## Zea mays Fructose-bisphosphate aldolase (LOC100502020) [K7UY19]

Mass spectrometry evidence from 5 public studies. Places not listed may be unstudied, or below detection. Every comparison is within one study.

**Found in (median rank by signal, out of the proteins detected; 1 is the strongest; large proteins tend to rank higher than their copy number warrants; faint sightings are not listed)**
- root (Zea mays with Herbaspirillum seropedicae) | no. 200 of 1000 (1 study)
- root | no. 390 of 1000 (3 studies, 220 to 430)
- leaf | no. 600 of 1500 (1 study)
- embryo | no. 770 of 1700 (1 study)

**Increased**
- Herbaspirillum seropedicae HRC54 inoculation vs uninoculated — roots of maize seedlings (var. Dekalb 7815) grown in CaCl2 solution — 1.7x (n=3)

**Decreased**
- low nitrogen (10% N) vs high nitrogen (100% N) — roots of popcorn inbred line L80 (low nitrogen use efficiency) at V6 stage — 2.3x (n=3)